# Chlorocebus sabaeus KRR1 (KRR1 small subunit processome component)

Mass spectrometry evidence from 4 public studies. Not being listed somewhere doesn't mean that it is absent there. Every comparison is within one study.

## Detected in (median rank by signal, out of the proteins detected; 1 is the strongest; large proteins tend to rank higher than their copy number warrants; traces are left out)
- COS-7 cells  no. 1300 of 7900 (1 study)
- Vero E6 cells  no. 1400 of 5100 (2 studies, 1100 to 1700)
- Vero E6 cells (Chlorocebus sabaeus with Severe acute respiratory syndrome coronavirus 2)  no. 1700 of 4400 (3 studies, 680 to 2000)